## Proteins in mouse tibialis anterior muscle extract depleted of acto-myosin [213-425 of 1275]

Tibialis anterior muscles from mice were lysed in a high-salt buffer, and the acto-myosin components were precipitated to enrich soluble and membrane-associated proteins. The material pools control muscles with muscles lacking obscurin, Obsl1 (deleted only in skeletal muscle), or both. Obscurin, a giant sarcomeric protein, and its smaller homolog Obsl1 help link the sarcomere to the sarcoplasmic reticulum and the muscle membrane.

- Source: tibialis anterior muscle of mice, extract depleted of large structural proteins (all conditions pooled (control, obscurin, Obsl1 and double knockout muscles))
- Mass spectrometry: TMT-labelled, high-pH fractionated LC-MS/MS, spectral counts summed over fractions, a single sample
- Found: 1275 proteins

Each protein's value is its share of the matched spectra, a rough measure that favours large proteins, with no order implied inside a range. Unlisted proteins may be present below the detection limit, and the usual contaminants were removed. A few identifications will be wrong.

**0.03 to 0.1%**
id	protein_name
gi|10048462	mitochondrial carnitine/acylcarnitine carrier protein
gi|10092608	glutathione S-transferase P 1
gi|1031698836	ubiquitin carboxyl-terminal hydrolase 5 isoform 2
gi|1039729330	protein phosphatase 1 regulatory subunit 12B isoform X2
gi|1039736073	cAMP-dependent protein kinase type I-alpha regulatory subunit isoform X2
gi|1039738236	C-Jun-amino-terminal kinase-interacting protein 4 isoform X8
gi|1039738465	clustered mitochondria protein homolog isoform X1
gi|1039741797	echinoderm microtubule-associated protein-like 1 isoform X1
gi|1039743077	calpastatin isoform X5
gi|1039743181	heterogeneous nuclear ribonucleoprotein K isoform X2
gi|1039749344	elongation factor 1-delta isoform X6
gi|1039753237	valine--tRNA ligase isoform X1
gi|1039753689	vesicle-associated membrane protein-associated protein A isoform X1
gi|1039755604	ferrochelatase, mitochondrial isoform X1
gi|1039767438	polyadenylate-binding protein 4 isoform X4
gi|1039770698	nitric oxide synthase, brain isoform X4
gi|1039772373	multifunctional protein ADE2 isoform X2
gi|1039774235	dynactin subunit 1 isoform X4
gi|1039779404	transforming acidic coiled-coil-containing protein 2 isoform X1
gi|1039781739	cadherin-13 isoform X2
gi|1039798199	E3 ubiquitin-protein ligase HUWE1 isoform X1
gi|10946680	fibromodulin precursor
gi|110224442	thioredoxin reductase 1, cytoplasmic isoform 2
gi|110347469	pregnancy zone protein precursor
gi|110625935	kelch-like protein 40
gi|110625954	NADH dehydrogenase [ubiquinone] flavoprotein 2, mitochondrial isoform 1 precursor
gi|112807195	cytochrome c oxidase subunit 5B, mitochondrial
gi|114158675	leukocyte elastase inhibitor A
gi|11496255	dnaJ homolog subfamily A member 4
gi|115270960	BAG family molecular chaperone regulator 3
gi|115511018	probable ubiquitin carboxyl-terminal hydrolase FAF-X
gi|117606270	nucleoside diphosphate kinase B
gi|117938332	spectrin beta chain, non-erythrocytic 1 isoform 1
gi|118600998	spermine synthase
gi|119372300	atlastin-2 isoform 1
gi|122937183	fructose-1,6-bisphosphatase isozyme 2
gi|124486895	6-phosphogluconate dehydrogenase, decarboxylating
gi|126723336	prohibitin-2
gi|126723461	T-complex protein 1 subunit theta
gi|12963555	omega-amidase NIT2
gi|130488506	four and a half LIM domains protein 3
gi|133778931	sarcoplasmic reticulum histidine-rich calcium-binding protein precursor
gi|13385010	microsomal glutathione S-transferase 3
gi|13385310	propionyl-CoA carboxylase beta chain, mitochondrial isoform 1 precursor
gi|13385554	adenylyl cyclase-associated protein 2
gi|13385558	NADH dehydrogenase [ubiquinone] 1 beta subcomplex subunit 8, mitochondrial precursor
gi|13385680	2,4-dienoyl-CoA reductase, mitochondrial precursor
gi|13385998	heat shock protein 75 kDa, mitochondrial precursor
gi|13386062	MICOS complex subunit Mic27 isoform 1 precursor
gi|134031994	proteasome subunit alpha type-2
gi|13507630	monocarboxylate transporter 4
gi|13928670	vacuolar protein sorting-associated protein 35
gi|14389431	stress-induced-phosphoprotein 1
gi|146219837	eukaryotic translation initiation factor 3 subunit A
gi|148540106	methylmalonyl-CoA mutase, mitochondrial precursor
gi|148747558	peroxiredoxin-2
gi|157042798	acetyl-CoA carboxylase 2 precursor
gi|157277948	radixin isoform a
gi|157951596	carbonic anhydrase 2
gi|157951643	alpha-actinin-2
gi|157951741	catalase
gi|157951743	estradiol 17-beta-dehydrogenase 8
gi|160298168	protein NipSnap homolog 2
gi|160333212	calnexin precursor
gi|160333722	alpha-1-syntrophin
gi|160358829	hemopexin precursor
gi|160707921	annexin A11
gi|161484642	MICOS complex subunit Mic26 isoform 1 precursor
gi|162139827	NADP-dependent malic enzyme isoform 1
gi|162287370	prelamin-A/C isoform A precursor
gi|162417975	isocitrate dehydrogenase
gi|163644252	protein kinase C and casein kinase II substrate protein 3
gi|167234372	eukaryotic translation initiation factor 4B
gi|167555029	fibrinogen alpha chain isoform 1 preproprotein
gi|167736351	EH domain-binding protein 1-like protein 1 isoform a
gi|170650599	elongation factor G, mitochondrial
gi|172072627	cytosolic 5'-nucleotidase 3A isoform 1
gi|183979966	basement membrane-specific heparan sulfate proteoglycan core protein precursor
gi|186700620	methylcrotonoyl-CoA carboxylase subunit alpha, mitochondrial
gi|18859597	NADH dehydrogenase [ubiquinone] 1 subunit C2
gi|19526960	dynamin-like 120 kDa protein, mitochondrial isoform 2 precursor
gi|19705424	26S proteasome non-ATPase regulatory subunit 3
gi|19745150	NADH-cytochrome b5 reductase 3
gi|19923070	very-long-chain enoyl-CoA reductase isoform 1
gi|20137008	biglycan preproprotein
gi|20806532	Y-box-binding protein 3 short isoform
gi|211065507	aspartate--tRNA ligase, cytoplasmic isoform 1
gi|21312520	dihydropteridine reductase
gi|21312524	NADH-cytochrome b5 reductase 1
gi|21312594	mitochondrial pyruvate carrier 2
gi|21312950	NADH dehydrogenase [ubiquinone] iron-sulfur protein 7, mitochondrial precursor
gi|21313476	GTP-binding protein SAR1b
gi|21313618	MICOS complex subunit Mic19
gi|21313679	ATP synthase subunit d, mitochondrial
gi|21362331	trimeric intracellular cation channel type A
gi|21704140	3-hydroxyisobutyrate dehydrogenase, mitochondrial precursor
gi|22122625	3-hydroxyisobutyryl-CoA hydrolase, mitochondrial precursor
gi|22203753	inorganic pyrophosphatase 2, mitochondrial isoform 1 precursor
gi|22550094	cAMP-dependent protein kinase type II-alpha regulatory subunit
gi|225543103	delta-1-pyrroline-5-carboxylate dehydrogenase, mitochondrial precursor
gi|226437625	myopalladin
gi|226958354	protein phosphatase 1B isoform 1
gi|227116327	talin-1
gi|227116343	platelet glycoprotein 4
gi|227908803	nodal modulator 1 precursor
gi|227908823	bifunctional purine biosynthesis protein PURH
gi|229608920	prolargin precursor
gi|23346557	5-oxoprolinase
gi|236466498	UDP-glucose:glycoprotein glucosyltransferase 1 precursor
gi|237820660	E3 ubiquitin-protein ligase UBR4
gi|238231384	proteasome subunit beta type-6 precursor
gi|238624114	acyl-coenzyme A thioesterase 2, mitochondrial precursor
gi|23956096	general vesicular transport factor p115
gi|239916005	thimet oligopeptidase
gi|24418919	glycogen phosphorylase, brain form
gi|247269929	carboxylesterase 1C precursor
gi|251823978	pyruvate carboxylase, mitochondrial isoform 2
gi|253795453	ribosyldihydronicotinamide dehydrogenase [quinone] isoform 1
gi|254692859	NADH dehydrogenase [ubiquinone] 1 alpha subcomplex subunit 9, mitochondrial precursor
gi|255069715	cytosol aminopeptidase
gi|256220113	citrate lyase subunit beta-like protein, mitochondrial precursor
gi|257153454	nicotinamide phosphoribosyltransferase
gi|261878543	C-1-tetrahydrofolate synthase, cytoplasmic
gi|262118273	arginine--tRNA ligase, cytoplasmic
gi|262359885	eukaryotic translation initiation factor 5A-1
gi|264681528	protein unc-45 homolog B
gi|269973931	FH1/FH2 domain-containing protein 1
gi|27228985	NADH dehydrogenase [ubiquinone] 1 alpha subcomplex subunit 12
gi|27229131	trans-1,2-dihydrobenzene-1,2-diol dehydrogenase
gi|27229219	acylphosphatase-2
gi|282398108	dolichyl-diphosphooligosaccharide--protein glycosyltransferase subunit 1 precursor
gi|285002266	xin actin-binding repeat-containing protein 1
gi|29244296	smoothelin-like protein 2
gi|295054266	spectrin alpha chain, non-erythrocytic 1 isoform 2
gi|29789016	myosin light chain 1/3, skeletal muscle isoform isoform 1f
gi|29789289	enoyl-CoA hydratase, mitochondrial precursor
gi|298676450	ATP-dependent (S)-NAD(P)H-hydrate dehydratase isoform 1
gi|303324586	nuclear protein localization protein 4 homolog isoform A
gi|30424697	starch-binding domain-containing protein 1
gi|30519943	sorting and assembly machinery component 50 homolog
gi|31712014	carboxymethylenebutenolidase homolog
gi|31980744	ATP synthase subunit g, mitochondrial
gi|31980762	superoxide dismutase
gi|31981269	glutaredoxin-3
gi|31981592	EH domain-containing protein 4
gi|31981810	enoyl-CoA delta isomerase 1, mitochondrial precursor
gi|31982030	rho GDP-dissociation inhibitor 1
gi|31982171	murinoglobulin-1 precursor
gi|31982511	alcohol dehydrogenase class-3 isoform 1
gi|33563250	desmin
gi|33859560	rab GDP dissociation inhibitor alpha
gi|33859604	26S protease regulatory subunit 7
gi|339895744	collagen alpha-3(VI) chain isoform 1 precursor
gi|34538607	NADH dehydrogenase subunit 4 (mitochondrion)
gi|34538608	NADH dehydrogenase subunit 5 (mitochondrion)
gi|357933645	prostaglandin reductase 2 isoform 1
gi|365777424	serine/threonine-protein kinase OSR1
gi|38142488	pyruvate dehydrogenase phosphatase regulatory subunit, mitochondrial precursor
gi|38198665	NSFL1 cofactor p47 isoform a
gi|38490690	isoleucine--tRNA ligase, mitochondrial precursor
gi|40254595	dihydropyrimidinase-related protein 2
gi|411147387	tyrosine--tRNA ligase, cytoplasmic
gi|42415473	serine/threonine-protein phosphatase 2B catalytic subunit alpha isoform isoform 1
gi|42741690	ubiquitin-conjugating enzyme E2 variant 1 isoform 2
gi|45597447	superoxide dismutase
gi|46849708	succinyl-CoA ligase
gi|550822066	nucleosome assembly protein 1-like 4 isoform a
gi|568918683	secernin-3 isoform X1
gi|568935172	ecto-ADP-ribosyltransferase 3 isoform X5
gi|568939395	caveolin-1 isoform X1
gi|568942800	pentatricopeptide repeat domain-containing protein 3, mitochondrial isoform X1
gi|568960713	annexin A2 isoform X1
gi|568978770	cofilin-2 isoform X1
gi|568986586	calcium/calmodulin-dependent protein kinase type II subunit gamma isoform X1
gi|569006320	DNA damage-binding protein 1 isoform X1
gi|58037117	NADH dehydrogenase [ubiquinone] iron-sulfur protein 3, mitochondrial precursor
gi|58037409	14 kDa phosphohistidine phosphatase
gi|60687506	fructose-bisphosphate aldolase C
gi|61657921	kinesin-1 heavy chain
gi|6671509	actin, cytoplasmic 1
gi|6677805	40S ribosomal protein S4, X isoform
gi|6678437	translationally-controlled tumor protein
gi|6678682	galectin-1
gi|6679439	peptidyl-prolyl cis-trans isomerase A
gi|6679501	26S protease regulatory subunit 4
gi|6680309	10 kDa heat shock protein, mitochondrial
gi|6680840	calumenin isoform 1 precursor
gi|6681183	protein diaphanous homolog 1 isoform 2
gi|6753098	C-_U-editing enzyme APOBEC-2
gi|6753138	sodium/potassium-transporting ATPase subunit beta-1
gi|6755152	prolyl endopeptidase
gi|6755863	endoplasmin precursor
gi|6755995	WD repeat-containing protein 1
gi|70608166	phosphoglucomutase-like protein 5
gi|70778915	moesin
gi|70778920	reticulon-2 isoform C
gi|71061455	dynamin-1-like protein isoform b
gi|7106303	EH domain-containing protein 1
gi|7106389	proteasome subunit alpha type-7 isoform 1
gi|7110703	26S protease regulatory subunit 8
gi|7305143	hexokinase-2
gi|73622267	methylcrotonoyl-CoA carboxylase beta chain, mitochondrial
gi|74315975	26S proteasome non-ATPase regulatory subunit 1
gi|755517048	heterogeneous nuclear ribonucleoproteins A2/B1 isoform X1
gi|7710086	ras-related protein Rab-10
gi|8394493	tubulin alpha-8 chain
gi|84490394	spectrin beta chain, erythrocytic
gi|85861182	retinal dehydrogenase 1
gi|887218382	tripeptidyl-peptidase 2 isoform 2
gi|91206392	mannose-6-phosphate isomerase
gi|9506971	profilin-2
gi|954794740	mitochondrial carrier homolog 2 isoform 1x
gi|9789997	LETM1 and EF-hand domain-containing protein 1, mitochondrial precursor